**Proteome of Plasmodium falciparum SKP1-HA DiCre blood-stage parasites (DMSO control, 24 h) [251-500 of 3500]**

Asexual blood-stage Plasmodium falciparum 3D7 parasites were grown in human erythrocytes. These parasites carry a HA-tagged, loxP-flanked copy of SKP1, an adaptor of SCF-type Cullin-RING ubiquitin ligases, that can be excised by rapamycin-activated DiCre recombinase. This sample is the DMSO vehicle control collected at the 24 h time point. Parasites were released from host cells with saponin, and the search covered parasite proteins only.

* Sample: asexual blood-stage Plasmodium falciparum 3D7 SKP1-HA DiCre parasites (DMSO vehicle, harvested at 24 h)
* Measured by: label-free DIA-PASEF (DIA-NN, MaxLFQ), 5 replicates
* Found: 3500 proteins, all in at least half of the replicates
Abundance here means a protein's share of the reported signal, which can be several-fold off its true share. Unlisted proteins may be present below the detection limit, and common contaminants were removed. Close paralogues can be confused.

251. PF3D7_1428300, Proliferation-associated protein 2g4, putative [0.09%]
252. PF3D7_1118500, Nucleolar protein 56 [0.089%]
253. PF3D7_0823800, DnaJ protein, putative [0.089%]
254. PF3D7_1149000, Antigen 332, DBL-like protein [0.089%]
255. PF3D7_1019400, 60S ribosomal protein L30e, putative [0.088%]
256. PF3D7_0316600, Formate-nitrite transporter [0.088%]
257. PF3D7_0803800, Proteasome subunit beta [0.087%]
258. PF3D7_1330800, RNA-binding protein, putative [0.087%]
259. PF3D7_0528200, Eukaryotic translation initiation factor 3 subunit E [0.086%]
260. PF3D7_1149400, Uncharacterized protein [0.086%]
261. PF3D7_1038000.2, Antigen UB05 [0.086%]
262. PF3D7_1145400, Dynamin-like protein [0.086%]
263. PF3D7_0722400, Obg-like ATPase 1 [0.085%]
264. PF3D7_0501300, Skeleton-binding protein 1 [0.085%]
265. PF3D7_0801000, Plasmodium RESA N-terminal domain-containing protein [0.084%]
266. PF3D7_0416800, Small GTP-binding protein sar1 [0.083%]
267. M18AAP, Aspartyl aminopeptidase [0.083%]
268. PF3D7_0503300, Serine/arginine-rich splicing factor 12 [0.083%]
269. PF3D7_0629200, DnaJ protein, putative [0.082%]
270. PF3D7_1473200, DnaJ protein, putative [0.082%]
271. PF3D7_0501600, Rhoptry-associated protein 2 [0.082%]
272. PF3D7_0501500, Rhoptry-associated protein 3 [0.082%]
273. HT1, Hexose transporter 1 [0.081%]
274. PF3D7_1226300, Haloacid dehalogenase-like hydrolase, putative [0.081%]
275. PF3D7_0214000, T-complex protein 1 subunit theta [0.08%]
276. PF3D7_1229500, T-complex protein 1 subunit gamma [0.08%]
277. PF3D7_1007900, Eukaryotic translation initiation factor 3 subunit D [0.079%]
278. FLN, Falcilysin [0.079%]
279. PF3D7_1353900, Proteasome subunit alpha type [0.078%]
280. PF3D7_1203900, Ubiquitin-conjugating enzyme E2 [0.078%]
281. PF3D7_1318800, Translocation protein SEC63, putative [0.078%]
282. INO1, Inositol-3-phosphate synthase 1 [0.078%]
283. Pfn, Profilin [0.077%]
284. PF3D7_1212700, Eukaryotic translation initiation factor 3 subunit A [0.077%]
285. PF3D7_1108400, non-specific serine/threonine protein kinase [0.077%]
286. PFC0245c, Protein DOP1 homolog PFC0245c [0.077%]
287. PF3D7_1353100, Uncharacterized protein [0.077%]
288. PF3D7_0813400, Uncharacterized protein [0.077%]
289. PF3D7_0106300, P-type Ca(2+) transporter [0.076%]
290. PF3D7_0423700, Early transcribed membrane protein 4 [0.076%]
291. PF3D7_1215300, 10 kDa chaperonin [0.076%]
292. CRT, Chloroquine resistance transporter [0.076%]
293. PF3D7_1464700, V-type proton ATPase subunit [0.075%]
294. PF3D7_0810600, RNA helicase [0.075%]
295. PFE0165w, Cofilin/actin-depolymerizing factor homolog 1 [0.075%]
296. PF3D7_1124600, ethanolamine kinase [0.075%]
297. PF3D7_1357900, Pyrroline-5-carboxylate reductase, putative [0.075%]
298. PF3D7_0621800, Nascent polypeptide-associated complex subunit alpha, putative [0.074%]
299. PTP7, EMP1 trafficking protein-7 [0.074%]
300. PF3D7_0310600.1, Eukaryotic translation initiation factor 3 subunit K [0.073%]
301. PF3D7_0918300, Eukaryotic translation initiation factor 3 subunit F, putative [0.073%]
302. PF3D7_0811600, Uncharacterized protein [0.073%]
303. PF3D7_1350100, Lysine--tRNA ligase [0.073%]
304. PF3D7_1403900, Serine/threonine protein phosphatase CPPED1, putative [0.072%]
305. PF3D7_1410600, protein-synthesizing GTPase [0.072%]
306. vapA, V-type proton ATPase catalytic subunit A [0.072%]
307. HOP, Hsp70-Hsp90 organising protein [0.07%]
308. PF14_0175, Protein PF3D7_1417600 [0.07%]
309. PF3D7_1445900, RNA helicase [0.069%]
310. PF3D7_0211800, asparagine--tRNA ligase [0.069%]
311. GR, Glutathione reductase [0.069%]
312. PF3D7_0527500, Hsc70-interacting protein [0.068%]
313. PF3D7_0719600, 60S ribosomal protein L11a, putative [0.068%]
314. PF3D7_1010600, Eukaryotic translation initiation factor 2 subunit beta [0.068%]
315. PF3D7_0824400, Nucleoside transporter 2 [0.068%]
316. proRS, Proline--tRNA ligase [0.068%]
317. PF3D7_1106000, RuvB-like helicase [0.068%]
318. PF3D7_1028400, Ribosome production factor 2 homolog [0.067%]
319. PF3D7_0819600, Ubiquitin-like domain-containing protein [0.067%]
320. PF3D7_1137300, CLPTM1 domain-containing protein, putative [0.067%]
321. PF3D7_1311500, 26S protease regulatory subunit 7, putative [0.066%]
322. PF3D7_0703500, Erythrocyte membrane-associated antigen [0.066%]
323. PF3D7_1239700, ATP-dependent zinc metalloprotease FTSH 1 [0.066%]
324. PF3D7_0501000, Uncharacterized protein [0.065%]
325. PF3D7_0605900, Elongation of fatty acids protein [0.065%]
326. PF3D7_0929200, RNA-binding protein, putative [0.064%]
327. MAL3P3.6, T-complex protein 1 subunit eta [0.064%]
328. PF3D7_1457000, Signal peptide peptidase [0.064%]
329. PFE1445c, T-cell immunomodulatory protein homolog [0.064%]
330. PF3D7_1470900, Proteasome subunit beta [0.064%]
331. PF3D7_1248900, 26S protease regulatory subunit 8, putative [0.064%]
332. PF3D7_0413600, 26S protease regulatory subunit 6B, putative [0.064%]
333. PF3D7_0821400, Uncharacterized protein [0.063%]
334. PF3D7_0931100, Nucleolar protein Nop52, putative [0.063%]
335. PF3D7_1036900, Uncharacterized protein [0.063%]
336. eIF2alpha, Eukaryotic translation initiation factor 2 subunit 1 [0.063%]
337. PF3D7_0612100, Eukaryotic translation initiation factor 3 subunit L [0.062%]
338. PF3D7_0517400, FACT complex subunit [0.062%]
339. GMPS, GMP synthase [glutamine-hydrolyzing] [0.062%]
340. PF3D7_0903200, Ras-related protein RAB7 [0.061%]
341. PF3D7_0610800, transketolase [0.061%]
342. PF3D7_1105600, Translocon component PTEX88 [0.061%]
343. PF3D7_1423700, NTF2 domain-containing protein [0.061%]
344. CBP1, CX3CL1-binding protein 1 [0.061%]
345. PF3D7_1464600, Serine/threonine protein phosphatase UIS2, putative [0.061%]
346. PF3D7_0108000, Proteasome subunit beta [0.061%]
347. PF3D7_1459400, Uncharacterized protein [0.06%]
348. PF3D7_0604500, GYF domain-containing protein [0.06%]
349. PF3D7_0402100, Plasmodium RESA N-terminal domain-containing protein [0.06%]
350. PF3D7_1459800, Bax inhibitor 1, putative [0.06%]
351. PF3D7_1140100, V-type proton ATPase subunit F [0.06%]
352. PF3D7_1466400, AP2 domain transcription factor AP2-EXP [0.059%]
353. PF3D7_0607000, Eukaryotic translation initiation factor 5B [0.059%]
354. PF3D7_1205600, Tetratricopeptide repeat protein, putative [0.059%]
355. PF3D7_1012900, Autophagy-related protein 18 [0.059%]
356. PF3D7_1110400, RNA-binding protein, putative [0.059%]
357. PF3D7_1462300, GTP-binding protein, putative [0.059%]
358. PF3D7_0220000, Circumsporozoite protein [0.058%]
359. PF3D7_0518300, Proteasome subunit beta [0.058%]
360. PF3D7_1134100, protein disulfide-isomerase [0.058%]
361. PF3D7_1320600, Ras-related protein Rab-11A [0.058%]
362. PF3D7_0411200, PP-loop family protein, putative [0.058%]
363. PF3D7_1468100, Kelch domain-containing protein, putative [0.058%]
364. PF3D7_1236100, Clustered-asparagine-rich protein [0.057%]
365. PF3D7_1211400, Heat shock protein DNAJ homologue Pfj4 [0.057%]
366. PF3D7_0830500, Sporozoite and liver stage tryptophan-rich protein, putative [0.057%]
367. PF3D7_1223100, cAMP-dependent protein kinase regulatory subunit [0.057%]
368. PF3D7_0302900, Exportin-1, putative [0.057%]
369. PF3D7_1417500, H/ACA ribonucleoprotein complex subunit 4, putative [0.056%]
370. PF3D7_0519700, FoP domain-containing protein, putative [0.056%]
371. PF3D7_1242800, Rab GDP dissociation inhibitor [0.056%]
372. PF3D7_0727400, Proteasome subunit alpha type [0.056%]
373. PF3D7_1034900, methionine--tRNA ligase [0.056%]
374. PF3D7_1231100, Ras-related protein Rab-2 [0.055%]
375. PF3D7_1008800, Nucleolar protein 5, putative [0.055%]
376. PF3D7_1238800, Acyl-CoA synthetase [0.055%]
377. PF3D7_0320800, RNA helicase [0.055%]
378. FKBP35, Peptidyl-prolyl cis-trans isomerase FKBP35 [0.055%]
379. PF3D7_0731600, Acyl-CoA synthetase [0.055%]
380. SEY1, Protein SEY1 homolog [0.054%]
381. PF3D7_0717700, serine--tRNA ligase [0.054%]
382. PF3D7_0220200, Uncharacterized protein [0.054%]
383. PF3D7_0920800, Inosine-5'-monophosphate dehydrogenase [0.054%]
384. PF3D7_1103700, Casein kinase II subunit beta [0.054%]
385. PF3D7_1022400, Serine/arginine-rich splicing factor 4 [0.054%]
386. PF3D7_1123500, Golgi protein 2 [0.054%]
387. PF3D7_0806800, V-type proton ATPase subunit a, putative [0.053%]
388. PF3D7_1002100, EMP1-trafficking protein [0.053%]
389. PF3D7_1345700, Isocitrate dehydrogenase [NADP] [0.053%]
390. PF3D7_1323200, V-type proton ATPase subunit G, putative [0.053%]
391. PF3D7_1246800, Signal recognition particle receptor subunit beta [0.053%]
392. PF3D7_0505800, Small ubiquitin-related modifier [0.053%]
393. PF3D7_0205900, 26S proteasome regulatory subunit RPN1, putative [0.053%]
394. PF3D7_1333000, 20 kDa chaperonin [0.052%]
395. PF3D7_1107300, Polyadenylate-binding protein-interacting protein 1, putative [0.052%]
396. PF3D7_1209200, U6 snRNA-associated Sm-like protein LSm7, putative [0.052%]
397. PF3D7_1457300, MA3 domain-containing protein, putative [0.052%]
398. PF3D7_1125500, Small nuclear ribonucleoprotein Sm D1 [0.052%]
399. PF3D7_0921900, Uncharacterized protein [0.052%]
400. PCNA1, Proliferating cell nuclear antigen 1 [0.051%]
401. PF3D7_0903700, Tubulin alpha chain [0.051%]
402. PF3D7_1344800, aspartate carbamoyltransferase [0.051%]
403. PF3D7_1149200, Ring-infected erythrocyte surface antigen [0.051%]
404. PF3D7_1136300, Tudor staphylococcal nuclease [0.051%]
405. CK1, Casein kinase I [0.051%]
406. PF3D7_0419600, Ran-specific GTPase-activating protein 1, putative [0.051%]
407. PF3D7_1144900, Ras-related protein Rab-6 [0.051%]
408. PF3D7_1113400, Ubiquitin domain-containing protein DSK2, putative [0.051%]
409. PF3D7_0731300, Plasmodium RESA N-terminal domain-containing protein [0.05%]
410. PF3D7_0707400, AAA family ATPase, putative [0.05%]
411. PF3D7_1132200, T-complex protein 1 subunit alpha [0.05%]
412. SHMT, Serine hydroxymethyltransferase [0.05%]
413. PF3D7_1349200, glutamate--tRNA ligase [0.049%]
414. PF3D7_1129200, 26S proteasome regulatory subunit RPN7, putative [0.049%]
415. PF3D7_1014700, Prohibitin [0.049%]
416. PF3D7_0605100, RNA-binding protein, putative [0.049%]
417. PF3D7_1410000, ER membrane protein complex subunit 2 [0.049%]
418. PF3D7_1304500, Small heat shock protein, putative [0.049%]
419. PF3D7_1216200, Glycerol-3-phosphate dehydrogenase [NAD(+)] [0.049%]
420. PF3D7_1312900, Eukaryotic translation initation factor 4 gamma [0.048%]
421. PF3D7_1362200, RuvB-like helicase [0.048%]
422. PF3D7_1353800, Proteasome subunit alpha type [0.048%]
423. PF3D7_1306400, 26S protease regulatory subunit 10B, putative [0.048%]
424. PF3D7_0532400, Lysine-rich membrane-associated PHISTb protein [0.048%]
425. PF3D7_0811200, ER membrane protein complex subunit 1 [0.048%]
426. PF3D7_1474800, Proteasome subunit alpha type-1, putative [0.048%]
427. PF3D7_0802000, Glutamate dehydrogenase, putative [0.048%]
428. PF3D7_0722200, Rhoptry-associated leucine zipper-like protein 1 [0.048%]
429. PF3D7_0703900, Uncharacterized protein [0.048%]
430. PF3D7_0819900, U6 snRNA-associated Sm-like protein LSm3, putative [0.047%]
431. PF3D7_1104200, Chromatin remodeling protein [0.047%]
432. PF3D7_1323700, Glideosome associated protein with multiple membrane spans 1 [0.047%]
433. VIT, Vacuolar iron transporter [0.046%]
434. PF3D7_1343700, Kelch protein K13 [0.046%]
435. PF3D7_1410700, Uncharacterized protein [0.046%]
436. PF3D7_1426100, Nascent polypeptide-associated complex subunit beta [0.046%]
437. PF3D7_0907700, Proteasome activator 28 subunit beta, putative [0.046%]
438. PF3D7_0933600, Mitochondrial-processing peptidase subunit beta, putative [0.045%]
439. PF3D7_1243600, Translation initiation factor SUI1, putative [0.045%]
440. PF3D7_0213700, Protein FAM136A [0.045%]
441. PF3D7_0532100, Early transcribed membrane protein 5 [0.045%]
442. PF3D7_1332900, isoleucine--tRNA ligase [0.045%]
443. PF3D7_1138500, protein-serine/threonine phosphatase [0.045%]
444. NCR1, Niemann-Pick type C1-related protein [0.045%]
445. PF3D7_1406200, Transcription elongation factor SPT6, putative [0.044%]
446. PF3D7_0919100, DnaJ protein, putative [0.044%]
447. PF3D7_0108300, Uncharacterized protein [0.044%]
448. PF3D7_1358700, YOP1-like protein, putative [0.044%]
449. PF3D7_1438100, Translocation protein SEC62 [0.044%]
450. PF3D7_1419200, Thioredoxin-like protein, putative [0.044%]
451. PF3D7_1008400, 26S proteasome regulatory subunit 4 homolog [0.043%]
452. PF3D7_0812400, Importin subunit alpha [0.043%]
453. PF3D7_0909800, Small nuclear ribonucleoprotein Sm D3 [0.043%]
454. PF3D7_0810000, Acyl-CoA binding protein, putative [0.043%]
455. PF3D7_0822300, Small nuclear ribonucleoprotein G [0.043%]
456. Q8IL48 [0.043%]
457. PF3D7_0103200, Nucleoside transporter 4 [0.043%]
458. PF3D7_0601900, Uncharacterized protein [0.043%]
459. PF3D7_1328100, Proteasome subunit beta [0.043%]
460. PF3D7_0208800, ER membrane protein complex subunit 10 [0.043%]
461. PF3D7_0202400, Translation-enhancing factor [0.042%]
462. PF3D7_1126000, threonine--tRNA ligase [0.042%]
463. PF3D7_1021900, PHAX domain-containing protein, putative [0.042%]
464. PF3D7_1347700, ethanolamine-phosphate cytidylyltransferase [0.042%]
465. PFF0160c, Dihydroorotate dehydrogenase (quinone), mitochondrial [0.042%]
466. PF3D7_1308200, carbamoyl-phosphate synthase (ammonia) [0.042%]
467. PF3D7_1001200, Acyl-CoA-binding domain-containing protein 6 [0.042%]
468. PF3D7_1360900.1, RNA-binding protein, putative [0.042%]
469. PF3D7_1251500, ATP-dependent RNA helicase DRS1, putative [0.042%]
470. PF3D7_0621900, Signal recognition particle subunit SRP68 [0.042%]
471. PF3D7_0405400, Pre-mRNA-processing-splicing factor 8, putative [0.042%]
472. PF3D7_0317000, Proteasome subunit alpha type-3, putative [0.041%]
473. PF3D7_1002900, Uncharacterized protein [0.041%]
474. PF3D7_0624600, SNF2 helicase, putative [0.041%]
475. PF3D7_0919400, Protein disulfide isomerase [0.041%]
476. PF3D7_1451800, Sortilin [0.041%]
477. PF3D7_0210900, Uncharacterized protein [0.041%]
478. PF3D7_1010700, Dolichyl-phosphate-mannose--protein mannosyltransferase, putative [0.041%]
479. PF3D7_0912900, 26S proteasome regulatory subunit RPN8, putative [0.041%]
480. PF3D7_1441400, FACT complex subunit SSRP1 [0.041%]
481. PF3D7_0512700, orotate phosphoribosyltransferase [0.041%]
482. PF3D7_1018200, Serine/threonine-protein phosphatase [0.041%]
483. PF3D7_0912400, Alkaline phosphatase, putative [0.041%]
484. PF3D7_1306200, Alpha/beta hydrolase [0.04%]
485. PF3D7_0716300, CCAAT-box DNA binding protein subunit B [0.04%]
486. PF3D7_0418200, Eukaryotic translation initiation factor 3 subunit M [0.04%]
487. PF3D7_0706500, Uncharacterized protein [0.04%]
488. PF3D7_0709700, Prodrug activation and resistance esterase [0.04%]
489. PF3D7_1218500, Dynamin-like protein, putative [0.04%]
490. PF3D7_0306300, Glutaredoxin-1 [0.04%]
491. PF3D7_0618200, Uncharacterized protein [0.04%]
492. PF3D7_1445700, Uncharacterized protein [0.04%]
493. PF3D7_1212000, Glutathione peroxidase [0.04%]
494. PF3D7_1466300, 26S proteasome regulatory subunit RPN2, putative [0.04%]
495. PF3D7_0807900, tyrosine--tRNA ligase [0.04%]
496. PF3D7_0821000, Dynamin N-terminal domain-containing protein [0.04%]
497. PF3D7_1102500, Plasmodium RESA N-terminal domain-containing protein [0.04%]
498. PF3D7_1013300, Uncharacterized protein [0.04%]
499. PF3D7_0922600, Glutamine synthetase, putative [0.04%]
500. PF3D7_1366500, Nucleoside diphosphate kinase [0.039%]